# Interaction partners of N-terminally truncated FLAG-DIDO2 in human HEK293T cells

DIDO2 is the mid-length DIDO isoform; it has the shared N-terminal region but not the SPOC domain of DIDO3. A version lacking the N-terminal region (ΔN) was transiently overexpressed with a 3xFLAG tag in HEK293T cells and pulled down with anti-FLAG beads. Its partners were compared with an empty-vector pull-down.

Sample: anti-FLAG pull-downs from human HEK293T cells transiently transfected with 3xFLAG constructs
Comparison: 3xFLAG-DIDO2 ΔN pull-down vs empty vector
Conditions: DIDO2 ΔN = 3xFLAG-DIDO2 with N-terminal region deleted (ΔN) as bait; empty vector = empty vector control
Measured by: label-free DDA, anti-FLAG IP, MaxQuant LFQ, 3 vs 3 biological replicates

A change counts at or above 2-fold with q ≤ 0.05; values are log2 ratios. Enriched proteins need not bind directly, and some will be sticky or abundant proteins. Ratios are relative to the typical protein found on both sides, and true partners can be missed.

Of 884 proteins compared, 44 were enriched.

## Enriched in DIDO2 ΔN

| Symbol | Protein | Log2 fold change | Same direction in |
| --- | --- | --- | --- |
| DIDO3_exon3 |  | +9.3 | 3/3 |
| HCFC1 | Host cell factor 1 | +5.6 | 3/3 |
| ZNF768 | Zinc finger protein 768 | +3.5 | 3/3 |
| RPL7 | Large ribosomal subunit protein uL30 | +3.3 | 3/3 |
| RPL15 | Large ribosomal subunit protein eL15 | +3.2 | 3/3 |
| HSPA9 | Stress-70 protein, mitochondrial | +2.9 | 3/3 |
| RPL4 | Large ribosomal subunit protein uL4 | +2.7 | 3/3 |
| RPL6 | Large ribosomal subunit protein eL6 | +2.6 | 3/3 |
| RPLP0/RPLP0P6 | Large ribosomal subunit protein uL10 | +2.5 | 3/3 |
| RPL7A | Large ribosomal subunit protein eL8 | +2.4 | 3/3 |
| HSPA8 | Heat shock cognate 71 kDa protein | +2.2 | 3/3 |
| RPL10A | Large ribosomal subunit protein uL1 | +2.2 | 3/3 |
| RPL34 | Large ribosomal subunit protein eL34 | +2.2 | 3/3 |
| RPL18 | Large ribosomal subunit protein eL18 | +2.2 | 3/3 |
| HSPA1B/HSPA1A | Heat shock 70 kDa protein 1B | +2.0 | 3/3 |
| RPL14 | Large ribosomal subunit protein eL14 | +1.9 | 3/3 |
| TUBA1A/TUBA3D/TUBA3C/… | Tubulin alpha-1A chain | +1.8 | 3/3 |
| RPLP2 | Large ribosomal subunit protein P2 | +1.7 | 3/3 |
| PPP2CA | Serine/threonine-protein phosphatase 2A catalytic subunit alpha isoform | +1.6 | 3/3 |
| DNAJA3 | DnaJ homolog subfamily A member 3, mitochondrial | +1.4 | 3/3 |
| HSPA4 | Heat shock 70 kDa protein 4 | +1.4 | 3/3 |
| OGT | UDP-N-acetylglucosamine--peptide N-acetylglucosaminyltransferase 110 kDa subunit | +1.4 | 3/3 |
| KPNA1 | Importin subunit alpha-5 | +1.3 | 3/3 |
| RPL28 | Large ribosomal subunit protein eL28 | +1.3 | 3/3 |
| HSPA5 | Endoplasmic reticulum chaperone BiP | +1.3 | 3/3 |
| TTC1 | Tetratricopeptide repeat protein 1 | +1.3 | 3/3 |
| NELFCD | Negative elongation factor C/D | +1.3 | 3/3 |
| TUBA1B/TUBA4A | Tubulin alpha-1B chain | +1.3 | 3/3 |
| HSPA4L | Heat shock 70 kDa protein 4L | +1.3 | 3/3 |
| HSPH1 | Heat shock protein 105 kDa | +1.2 | 3/3 |
| LEO1 | RNA polymerase-associated protein LEO1 | +1.2 | 3/3 |
| RPL3 | Large ribosomal subunit protein uL3 | +1.2 | 3/3 |
| RPL21 | Large ribosomal subunit protein eL21 | +1.1 | 3/3 |
| CSNK2A1/CSNK2A3 | Casein kinase II subunit alpha | +1.1 | 3/3 |
| RPL29 | Large ribosomal subunit protein eL29 | +1.1 | 3/3 |
| RPL5 | Large ribosomal subunit protein uL18 | +1.1 | 3/3 |
| RPL13 | Large ribosomal subunit protein eL13 | +1.1 | 3/3 |
| PPM1G | Protein phosphatase 1G | +1.1 | 3/3 |
| TUBB | Tubulin beta chain | +1.1 | 3/3 |
| POLR2B | DNA-directed RNA polymerase II subunit RPB2 | +1.1 | 3/3 |
| GLMN | Glomulin | +1.0 | 3/3 |
| PPP2R1A | Serine/threonine-protein phosphatase 2A 65 kDa regulatory subunit A alpha isoform | +1.0 | 3/3 |

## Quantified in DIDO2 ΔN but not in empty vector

| Gene | Description | Replicates detected |
| --- | --- | --- |
| KPNA3 | Importin subunit alpha-4 | 3/3 |
| HCFC2 | Host cell factor 2 | 3/3 |

Host cell factor 1 and ZNF768 are the strongest partners, followed by many large ribosomal subunit proteins, tubulins and HSP70-family chaperones; histones as a class are not enriched. The ribosomal, tubulin and chaperone signals are typical of an overexpressed bait and may not reflect specific interactions.